FXYD6 FXYD domain-containing ion transport regulator 6, Bos taurus

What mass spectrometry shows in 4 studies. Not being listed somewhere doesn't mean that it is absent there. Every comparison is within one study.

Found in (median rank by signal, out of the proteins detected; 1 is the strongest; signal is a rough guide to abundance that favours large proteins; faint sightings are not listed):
- testis: #1700 of 4400 (1 study)
- arcuate nucleus: #1700 of 4300 (1 study)

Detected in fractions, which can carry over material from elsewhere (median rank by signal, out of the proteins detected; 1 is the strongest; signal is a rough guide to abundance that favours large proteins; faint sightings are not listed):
- rod outer segments, membranes: #540 of 2900 (1 study)

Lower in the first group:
- conventional differentiation medium vs undifferentiated myoblasts in myoblast medium [primary bovine myoblast lines derived from skeletal muscle and expanded in culture]: 1.5× (n=2)